**LOC100802449 Uncharacterized protein, Glycine max**

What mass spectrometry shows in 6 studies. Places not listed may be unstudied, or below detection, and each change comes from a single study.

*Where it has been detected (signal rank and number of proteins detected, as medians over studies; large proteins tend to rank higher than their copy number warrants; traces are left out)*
tofu  no. 280 of 1300 (1 study)
alternative protein food  no. 560 of 4300 (1 study)
tempeh (microbial community with Glycine max)  no. 290 of 1100 (1 study)
leaf  no. 720 of 4500 (2 studies, 440 to 990)
miso (microbial community with Glycine max)  no. 550 of 1200 (1 study)
radicle  no. 900 of 3100 (1 study)
seed  no. 2200 of 3500 (1 study)